== Chlamydomonas reinhardtii CGL74 – conserved expressed TPR repeat protein___(1 of 1) PTHR26312//PTHR26312:SF0 - FAMILY NOT NAMED // TETRATRICOPEPTIDE REPEAT PROTEIN 5 ==

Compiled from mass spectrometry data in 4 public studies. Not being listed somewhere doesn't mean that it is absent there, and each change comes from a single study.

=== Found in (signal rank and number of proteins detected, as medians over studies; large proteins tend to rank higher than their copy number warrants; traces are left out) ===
• cultured cells — #1600 of 3000 (3 studies, 1600 to 2100)

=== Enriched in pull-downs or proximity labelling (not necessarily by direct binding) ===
• anti-HA pull-downs from Chlamydomonas reinhardtii cells | HA-tagged uL5 pull-down (chloramphenicol) vs untagged control pull-down | 8.2-fold (n=3)
• anti-HA pull-downs from Chlamydomonas reinhardtii cells | HA-tagged uS3 pull-down (chloramphenicol) vs wild-type untagged control pull-down | quantified only in uS3 chloramphenicol (n=3)